== Gdf6 (Growth/differentiation factor 6) in Mus musculus ==

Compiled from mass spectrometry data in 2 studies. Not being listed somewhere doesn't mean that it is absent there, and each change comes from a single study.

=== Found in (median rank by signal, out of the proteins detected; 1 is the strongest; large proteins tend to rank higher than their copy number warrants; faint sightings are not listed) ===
  lung fibroblasts	no. 1900 of 7100 (1 study)

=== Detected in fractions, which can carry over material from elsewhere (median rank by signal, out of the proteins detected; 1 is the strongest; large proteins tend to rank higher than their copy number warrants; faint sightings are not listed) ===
  MC3T3-E1 osteoblasts, extracellular vesicles	no. 170 of 650 (1 study)

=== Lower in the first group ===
  450 mOsm/l medium vs 350 mOsm/l control, both at 37 °C [quiescent primary lung fibroblasts from mice, grown to confluence in culture]: 1.4-fold (n=2)
  32 °C vs 37 °C, both in 350 mOsm/l medium [quiescent primary lung fibroblasts from mice, grown to confluence in culture]: 1.5-fold (n=2)